**NTAN1 – Protein N-terminal asparagine amidohydrolase in Sus scrofa**

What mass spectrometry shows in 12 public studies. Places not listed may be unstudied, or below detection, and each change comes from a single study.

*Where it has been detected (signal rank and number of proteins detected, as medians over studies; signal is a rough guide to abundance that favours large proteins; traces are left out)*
- lung — #1700 of 4600 (1 study)
- kidney — #1500 of 3300 (1 study)
- lung — #2200 of 6100 (1 study)
- endometrium — #2100 of 5100 (1 study)
- pancreatic ductal organoids — #3300 of 8300 (1 study)
- liver — #2700 of 5600 (1 study)
- peripheral blood mononuclear cells — #2000 of 2800 (1 study)
- granulosa cells — #2800 of 4300 (1 study)
- longissimus dorsi muscle — #3200 of 5100 (1 study)
- pancreas — #3800 of 6900 (1 study)
- anterior pituitary cells — #4000 of 6400 (1 study)

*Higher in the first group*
- Duchenne muscular dystrophy model (DMD exon 52 deletion) vs wild type [skeletal muscle (tibialis cranialis) of 3.5-month-old pigs]: 2.3× (n=3)